## Chlamydomonas reinhardtii CHLRE_13g581900v5 (SET domain-containing protein)

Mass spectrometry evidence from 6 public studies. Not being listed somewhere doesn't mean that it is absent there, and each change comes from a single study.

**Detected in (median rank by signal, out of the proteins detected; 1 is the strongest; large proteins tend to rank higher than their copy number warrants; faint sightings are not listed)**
cultured cells [rank 2300 of 7100 (3 studies, 1700 to 3100)]

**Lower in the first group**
high light for 24 h vs normal light, in Chlamydomonas reinhardtii cells grown photoautotrophically in TP medium (strains CC-124, CC-125 and CC-4375 IFT46::YFP): quantified only in normal light (n=12)

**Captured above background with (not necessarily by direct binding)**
HA-tagged uL5 pull-down (chloramphenicol) vs untagged control pull-down, in anti-HA pull-downs from Chlamydomonas reinhardtii cells: 16-fold (n=3)
HA-tagged uS3 pull-down (chloramphenicol) vs wild-type untagged control pull-down, in anti-HA pull-downs from Chlamydomonas reinhardtii cells: quantified only in uS3 chloramphenicol (n=3)
uL5c-HA pull-down vs untagged control, both after 15 min at 40 °C, in anti-HA pull-downs of plastid ribosomes (uL5c-HA) from Chlamydomonas reinhardtii CC-1690 cells vs anti-HA pull-downs from Chlamydomonas reinhardtii CC-1690 cells without HA-tagged protein: quantified only in L5-HA 15 min heat (n=3)
uL5c-HA pull-down vs untagged control, both after 180 min at 40 °C, in anti-HA pull-downs of plastid ribosomes (uL5c-HA) from Chlamydomonas reinhardtii CC-1690 cells vs anti-HA pull-downs from Chlamydomonas reinhardtii CC-1690 cells without HA-tagged protein: quantified only in L5-HA 180 min heat (n=3)

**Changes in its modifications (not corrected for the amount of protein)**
S92 phosphorylation (CHLRE_13g581900v5): high light for 24 h vs normal light, in Chlamydomonas reinhardtii cells grown photoautotrophically in TP medium (strains CC-124, CC-125 and CC-4375 IFT46::YFP): 1.9-fold lower (n=12)